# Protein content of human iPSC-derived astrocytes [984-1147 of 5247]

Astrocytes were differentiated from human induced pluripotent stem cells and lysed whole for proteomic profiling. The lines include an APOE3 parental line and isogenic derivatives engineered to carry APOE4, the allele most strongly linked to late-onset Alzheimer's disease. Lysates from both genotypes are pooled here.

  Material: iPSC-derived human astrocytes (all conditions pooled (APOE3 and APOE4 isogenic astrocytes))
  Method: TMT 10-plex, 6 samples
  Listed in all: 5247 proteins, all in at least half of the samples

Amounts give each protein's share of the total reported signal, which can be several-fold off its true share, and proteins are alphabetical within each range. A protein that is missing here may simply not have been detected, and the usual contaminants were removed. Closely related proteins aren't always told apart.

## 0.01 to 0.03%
{"gene": "ABCF1", "accession": "Q8NE71", "protein name": "ATP-binding cassette sub-family F member 1"}
{"gene": "ABHD10", "accession": "Q9NUJ1", "protein name": "Palmitoyl-protein thioesterase ABHD10, mitochondrial"}
{"gene": "ABHD11", "accession": "Q8NFV4", "protein name": "sn-1-specific diacylglycerol lipase ABHD11"}
{"gene": "ACIN1", "accession": "Q9UKV3", "protein name": "Apoptotic chromatin condensation inducer in the nucleus"}
{"gene": "ACOT1", "accession": "Q86TX2", "protein name": "Acyl-coenzyme A thioesterase 1"}
{"gene": "ANP32A", "accession": "P39687", "protein name": "Acidic leucine-rich nuclear phosphoprotein 32 family member A"}
{"gene": "ANXA11", "accession": "P50995", "protein name": "Annexin A11"}
{"gene": "AP1G1", "accession": "O43747", "protein name": "AP-1 complex subunit gamma-1"}
{"gene": "ARF6", "accession": "P62330", "protein name": "ADP-ribosylation factor 6"}
{"gene": "ARL8B", "accession": "Q9NVJ2", "protein name": "ADP-ribosylation factor-like protein 8B"}
{"gene": "ARPC1A", "accession": "Q92747", "protein name": "Actin-related protein 2/3 complex subunit 1A"}
{"gene": "ARPC2", "accession": "O15144", "protein name": "Actin-related protein 2/3 complex subunit 2"}
{"gene": "ASPH", "accession": "Q12797", "protein name": "Aspartyl/asparaginyl beta-hydroxylase"}
{"gene": "ATIC", "accession": "P31939", "protein name": "Bifunctional purine biosynthesis protein ATIC"}
{"gene": "ATP1B1", "accession": "P05026", "protein name": "Sodium/potassium-transporting ATPase subunit beta-1"}
{"gene": "ATP1B3", "accession": "P54709", "protein name": "Sodium/potassium-transporting ATPase subunit beta-3"}
{"gene": "ATP6V0A1", "accession": "Q93050", "protein name": "V-type proton ATPase 116 kDa subunit a 1"}
{"gene": "BCAT2", "accession": "O15382", "protein name": "Branched-chain-amino-acid aminotransferase, mitochondrial"}
{"gene": "CAPNS1", "accession": "P04632", "protein name": "Calpain small subunit 1"}
{"gene": "CARS2", "accession": "Q9HA77", "protein name": "Probable cysteine--tRNA ligase, mitochondrial"}
{"gene": "CCN1", "accession": "O00622", "protein name": "CCN family member 1"}
{"gene": "CD109", "accession": "Q6YHK3", "protein name": "CD109 antigen"}
{"gene": "CD47", "accession": "Q08722", "protein name": "Leukocyte surface antigen CD47"}
{"gene": "CD81", "accession": "P60033", "protein name": "CD81 antigen"}
{"gene": "CHMP4B", "accession": "Q9H444", "protein name": "Charged multivesicular body protein 4b"}
{"gene": "CLTA", "accession": "P09496", "protein name": "Clathrin light chain A"}
{"gene": "CNN1", "accession": "P51911", "protein name": "Calponin-1"}
{"gene": "CNN2", "accession": "Q99439", "protein name": "Calponin-2"}
{"gene": "CORO2B", "accession": "Q9UQ03", "protein name": "Coronin-2B"}
{"gene": "COTL1", "accession": "Q14019", "protein name": "Coactosin-like protein"}
{"gene": "CPNE2", "accession": "Q96FN4", "protein name": "Copine-2"}
{"gene": "CPT1A", "accession": "P50416", "protein name": "Carnitine O-palmitoyltransferase 1, liver isoform"}
{"gene": "CSE1L", "accession": "P55060", "protein name": "Exportin-2"}
{"gene": "CSRP2", "accession": "Q16527", "protein name": "Cysteine and glycine-rich protein 2"}
{"gene": "DAP3", "accession": "P51398", "protein name": "Small ribosomal subunit protein mS29"}
{"gene": "DAZAP1", "accession": "Q96EP5", "protein name": "DAZ-associated protein 1"}
{"gene": "DCTN2", "accession": "Q13561", "protein name": "Dynactin subunit 2"}
{"gene": "DDX18", "accession": "Q9NVP1", "protein name": "ATP-dependent RNA helicase DDX18"}
{"gene": "DOCK7", "accession": "Q96N67", "protein name": "Dedicator of cytokinesis protein 7"}
{"gene": "EIF4A2", "accession": "Q14240", "protein name": "Eukaryotic initiation factor 4A-II"}
{"gene": "EPS15L1", "accession": "Q9UBC2", "protein name": "Epidermal growth factor receptor substrate 15-like 1"}
{"gene": "ERAP2", "accession": "Q6P179", "protein name": "Endoplasmic reticulum aminopeptidase 2"}
{"gene": "ERH", "accession": "P84090", "protein name": "Enhancer of rudimentary homolog"}
{"gene": "ERLIN1", "accession": "O75477", "protein name": "Erlin-1"}
{"gene": "ETF1", "accession": "P62495", "protein name": "Eukaryotic peptide chain release factor subunit 1"}
{"gene": "ETFDH", "accession": "Q16134", "protein name": "Electron transfer flavoprotein-ubiquinone oxidoreductase, mitochondrial"}
{"gene": "EXD2", "accession": "Q9NVH0", "protein name": "Exonuclease 3'-5' domain-containing protein 2"}
{"gene": "FAF2", "accession": "Q96CS3", "protein name": "FAS-associated factor 2"}
{"gene": "FHOD1", "accession": "Q9Y613", "protein name": "FH1/FH2 domain-containing protein 1"}
{"gene": "FKBP8", "accession": "Q14318", "protein name": "Peptidyl-prolyl cis-trans isomerase FKBP8"}
{"gene": "G3BP2", "accession": "Q9UN86", "protein name": "Ras GTPase-activating protein-binding protein 2"}
{"gene": "GJA1", "accession": "P17302", "protein name": "Gap junction alpha-1 protein"}
{"gene": "GNB1", "accession": "P62873", "protein name": "Guanine nucleotide-binding protein G(I)/G(S)/G(T) subunit beta-1"}
{"gene": "GNPAT", "accession": "O15228", "protein name": "Dihydroxyacetone phosphate acyltransferase"}
{"gene": "GRN", "accession": "P28799", "protein name": "Progranulin"}
{"gene": "GSTM3", "accession": "P21266", "protein name": "Glutathione S-transferase Mu 3"}
{"gene": "H1-5", "accession": "P16401", "protein name": "Histone H1.5"}
{"gene": "HCFC1", "accession": "P51610", "protein name": "Host cell factor 1"}
{"gene": "HLA-B", "accession": "P01889", "protein name": "HLA class I histocompatibility antigen, B alpha chain"}
{"gene": "HLA-C", "accession": "P10321", "protein name": "HLA class I histocompatibility antigen, C alpha chain"}
{"gene": "HMGA1", "accession": "P17096", "protein name": "High mobility group protein HMG-I/HMG-Y"}
{"gene": "HSPA12A", "accession": "O43301", "protein name": "Heat shock 70 kDa protein 12A"}
{"gene": "IGF2BP2", "accession": "Q9Y6M1", "protein name": "Insulin-like growth factor 2 mRNA-binding protein 2"}
{"gene": "IGFBP5", "accession": "P24593", "protein name": "Insulin-like growth factor-binding protein 5"}
{"gene": "INS/INS-IGF2", "accession": "P01308", "protein name": "Insulin"}
{"gene": "ISG15", "accession": "P05161", "protein name": "Ubiquitin-like protein ISG15"}
{"gene": "IST1", "accession": "P53990", "protein name": "IST1 homolog"}
{"gene": "KLC1", "accession": "Q07866", "protein name": "Kinesin light chain 1"}
{"gene": "KRT8", "accession": "P05787", "protein name": "Keratin, type II cytoskeletal 8"}
{"gene": "KYAT3", "accession": "Q6YP21", "protein name": "Kynurenine--oxoglutarate transaminase 3"}
{"gene": "LAMA5", "accession": "O15230", "protein name": "Laminin subunit alpha-5"}
{"gene": "LAMTOR2", "accession": "Q9Y2Q5", "protein name": "Ragulator complex protein LAMTOR2"}
{"gene": "LGALS3", "accession": "P17931", "protein name": "Galectin-3"}
{"gene": "MAP1A", "accession": "P78559", "protein name": "Microtubule-associated protein 1A"}
{"gene": "MAVS", "accession": "Q7Z434", "protein name": "Mitochondrial antiviral-signaling protein"}
{"gene": "MCAM", "accession": "P43121", "protein name": "Cell surface glycoprotein MUC18"}
{"gene": "MECP2", "accession": "P51608", "protein name": "Methyl-CpG-binding protein 2"}
{"gene": "MFN1", "accession": "Q8IWA4", "protein name": "Mitofusin-1"}
{"gene": "MIA3", "accession": "Q5JRA6", "protein name": "Transport and Golgi organization protein 1 homolog"}
{"gene": "MPST", "accession": "P25325", "protein name": "3-mercaptopyruvate sulfurtransferase"}
{"gene": "MRPL39", "accession": "Q9NYK5", "protein name": "Large ribosomal subunit protein mL39"}
{"gene": "MRPL44", "accession": "Q9H9J2", "protein name": "Large ribosomal subunit protein mL44"}
{"gene": "MRPS22", "accession": "P82650", "protein name": "Small ribosomal subunit protein mS22"}
{"gene": "MTHFD1L", "accession": "Q6UB35", "protein name": "Monofunctional C1-tetrahydrofolate synthase, mitochondrial"}
{"gene": "MTX1", "accession": "Q13505", "protein name": "Metaxin-1"}
{"gene": "MYLK", "accession": "Q15746", "protein name": "Myosin light chain kinase, smooth muscle"}
{"gene": "NDUFA10", "accession": "O95299", "protein name": "NADH dehydrogenase [ubiquinone] 1 alpha subcomplex subunit 10, mitochondrial"}
{"gene": "NDUFA5", "accession": "Q16718", "protein name": "NADH dehydrogenase [ubiquinone] 1 alpha subcomplex subunit 5"}
{"gene": "NDUFB11", "accession": "Q9NX14", "protein name": "NADH dehydrogenase [ubiquinone] 1 beta subcomplex subunit 11, mitochondrial"}
{"gene": "NDUFC2", "accession": "O95298", "protein name": "NADH dehydrogenase [ubiquinone] 1 subunit C2"}
{"gene": "NDUFS2", "accession": "O75306", "protein name": "NADH dehydrogenase [ubiquinone] iron-sulfur protein 2, mitochondrial"}
{"gene": "NFU1", "accession": "Q9UMS0", "protein name": "NFU1 iron-sulfur cluster scaffold homolog, mitochondrial"}
{"gene": "NNMT", "accession": "P40261", "protein name": "Nicotinamide N-methyltransferase"}
{"gene": "NRP2", "accession": "O60462", "protein name": "Neuropilin-2"}
{"gene": "NTN1", "accession": "O95631", "protein name": "Netrin-1"}
{"gene": "NUP188", "accession": "Q5SRE5", "protein name": "Nucleoporin NUP188"}
{"gene": "NUP210", "accession": "Q8TEM1", "protein name": "Nuclear pore membrane glycoprotein 210"}
{"gene": "NUP54", "accession": "Q7Z3B4", "protein name": "Nucleoporin p54"}
{"gene": "OTUB1", "accession": "Q96FW1", "protein name": "Ubiquitin thioesterase OTUB1"}
{"gene": "PAWR", "accession": "Q96IZ0", "protein name": "PRKC apoptosis WT1 regulator protein"}
{"gene": "PCCA", "accession": "P05165", "protein name": "Propionyl-CoA carboxylase alpha chain, mitochondrial"}
{"gene": "PDCD6IP", "accession": "Q8WUM4", "protein name": "Programmed cell death 6-interacting protein"}
{"gene": "PDHX", "accession": "O00330", "protein name": "Pyruvate dehydrogenase protein X component, mitochondrial"}
{"gene": "PDK3", "accession": "Q15120", "protein name": "[Pyruvate dehydrogenase (acetyl-transferring)] kinase isozyme 3, mitochondrial"}
{"gene": "PDP1", "accession": "Q9P0J1", "protein name": "[Pyruvate dehydrogenase [acetyl-transferring]]-phosphatase 1, mitochondrial"}
{"gene": "PDS5B", "accession": "Q9NTI5", "protein name": "Sister chromatid cohesion protein PDS5 homolog B"}
{"gene": "PEA15", "accession": "Q15121", "protein name": "Astrocytic phosphoprotein PEA-15"}
{"gene": "PEX11B", "accession": "O96011", "protein name": "Peroxisomal membrane protein 11B"}
{"gene": "PHLDB1", "accession": "Q86UU1", "protein name": "Pleckstrin homology-like domain family B member 1"}
{"gene": "PIGS", "accession": "Q96S52", "protein name": "GPI-anchor transamidase component PIGS"}
{"gene": "PIGT", "accession": "Q969N2", "protein name": "GPI-anchor transamidase component PIGT"}
{"gene": "PPOX", "accession": "P50336", "protein name": "Protoporphyrinogen oxidase"}
{"gene": "PRKAR2A", "accession": "P13861", "protein name": "cAMP-dependent protein kinase type II-alpha regulatory subunit"}
{"gene": "PRPF6", "accession": "O94906", "protein name": "Pre-mRNA-processing factor 6"}
{"gene": "PSMA4", "accession": "P25789", "protein name": "Proteasome subunit alpha type-4"}
{"gene": "PSMA6", "accession": "P60900", "protein name": "Proteasome subunit alpha type-6"}
{"gene": "PSMA7", "accession": "O14818", "protein name": "Proteasome subunit alpha type-7"}
{"gene": "PSMD12", "accession": "O00232", "protein name": "26S proteasome non-ATPase regulatory subunit 12"}
{"gene": "PSMD7", "accession": "P51665", "protein name": "26S proteasome non-ATPase regulatory subunit 7"}
{"gene": "PUF60", "accession": "Q9UHX1", "protein name": "Poly(U)-binding-splicing factor PUF60"}
{"gene": "RAB1B/RAB1C", "accession": "Q9H0U4", "protein name": "Ras-related protein Rab-1B"}
{"gene": "RAB31", "accession": "Q13636", "protein name": "Ras-related protein Rab-31"}
{"gene": "RALA", "accession": "P11233", "protein name": "Ras-related protein Ral-A"}
{"gene": "RBM4/RBM4B", "accession": "Q9BWF3", "protein name": "RNA-binding protein 4"}
{"gene": "RHOG", "accession": "P84095", "protein name": "Rho-related GTP-binding protein RhoG"}
{"gene": "RO60", "accession": "P10155", "protein name": "RNA-binding protein RO60"}
{"gene": "RPL14", "accession": "P50914", "protein name": "Large ribosomal subunit protein eL14"}
{"gene": "RPL36A/RPL36AL", "accession": "P83881", "protein name": "Large ribosomal subunit protein eL42"}
{"gene": "RPL38", "accession": "P63173", "protein name": "Large ribosomal subunit protein eL38"}
{"gene": "RRP8", "accession": "O43159", "protein name": "Ribosomal RNA-processing protein 8"}
{"gene": "RSU1", "accession": "Q15404", "protein name": "Ras suppressor protein 1"}
{"gene": "SEPTIN3", "accession": "Q9UH03", "protein name": "Neuronal-specific septin-3"}
{"gene": "SERPINB6", "accession": "P35237", "protein name": "Serpin B6"}
{"gene": "SFXN3", "accession": "Q9BWM7", "protein name": "Sideroflexin-3"}
{"gene": "SGSH", "accession": "P51688", "protein name": "N-sulphoglucosamine sulphohydrolase"}
{"gene": "SLC1A3", "accession": "P43003", "protein name": "Excitatory amino acid transporter 1"}
{"gene": "SLC25A12", "accession": "O75746", "protein name": "Electrogenic aspartate/glutamate antiporter SLC25A12, mitochondrial"}
{"gene": "SNRNP70", "accession": "P08621", "protein name": "U1 small nuclear ribonucleoprotein 70 kDa"}
{"gene": "SNRPE", "accession": "P62304", "protein name": "Small nuclear ribonucleoprotein E"}
{"gene": "SON", "accession": "P18583", "protein name": "Protein SON"}
{"gene": "SRP9", "accession": "P49458", "protein name": "Signal recognition particle 9 kDa protein"}
{"gene": "STT3B", "accession": "Q8TCJ2", "protein name": "Dolichyl-diphosphooligosaccharide--protein glycosyltransferase subunit STT3B"}
{"gene": "STX7", "accession": "O15400", "protein name": "Syntaxin-7"}
{"gene": "STXBP3", "accession": "O00186", "protein name": "Syntaxin-binding protein 3"}
{"gene": "SVIL", "accession": "O95425", "protein name": "Supervillin"}
{"gene": "TALDO1", "accession": "P37837", "protein name": "Transaldolase"}
{"gene": "THY1", "accession": "P04216", "protein name": "Thy-1 membrane glycoprotein"}
{"gene": "TJP1", "accession": "Q07157", "protein name": "Tight junction protein 1"}
{"gene": "TMED4", "accession": "Q7Z7H5", "protein name": "Transmembrane emp24 domain-containing protein 4"}
{"gene": "TMED9", "accession": "Q9BVK6", "protein name": "Transmembrane emp24 domain-containing protein 9"}
{"gene": "TMX1", "accession": "Q9H3N1", "protein name": "Thioredoxin-related transmembrane protein 1"}
{"gene": "TNKS1BP1", "accession": "Q9C0C2", "protein name": "182 kDa tankyrase-1-binding protein"}
{"gene": "TNPO1", "accession": "Q92973", "protein name": "Transportin-1"}
{"gene": "TST", "accession": "Q16762", "protein name": "Thiosulfate sulfurtransferase"}
{"gene": "UBXN4", "accession": "Q92575", "protein name": "UBX domain-containing protein 4"}
{"gene": "UPF1", "accession": "Q92900", "protein name": "Regulator of nonsense transcripts 1"}
{"gene": "USO1", "accession": "O60763", "protein name": "General vesicular transport factor p115"}
{"gene": "USP7", "accession": "Q93009", "protein name": "Ubiquitin carboxyl-terminal hydrolase 7"}
{"gene": "WARS1", "accession": "P23381", "protein name": "Tryptophan--tRNA ligase, cytoplasmic"}
{"gene": "WFS1", "accession": "O76024", "protein name": "Wolframin"}
{"gene": "YARS2", "accession": "Q9Y2Z4", "protein name": "Tyrosine--tRNA ligase, mitochondrial"}
{"gene": "YWHAG", "accession": "P61981", "protein name": "14-3-3 protein gamma"}
{"gene": "ZFR", "accession": "Q96KR1", "protein name": "Zinc finger RNA-binding protein"}
{"gene": "ZYX", "accession": "Q15942", "protein name": "Zyxin"}